DSS1/SEM1 family protein (RHTO_02071), Rhodotorula toruloides

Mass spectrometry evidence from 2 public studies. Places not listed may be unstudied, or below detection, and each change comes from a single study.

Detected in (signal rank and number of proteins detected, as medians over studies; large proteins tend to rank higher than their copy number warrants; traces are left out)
• cultured cells	no. 1200 of 2000 (1 study)

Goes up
• Rhodotorula toruloides cells grown on xylose in batch bioreactors; 120 h stationary phase vs 48 h exponential phase: 2x (n=3)
• Rhodotorula toruloides cells grown on xylose in batch bioreactors; 168 h late stationary phase vs 48 h exponential phase: 1.7x (n=3)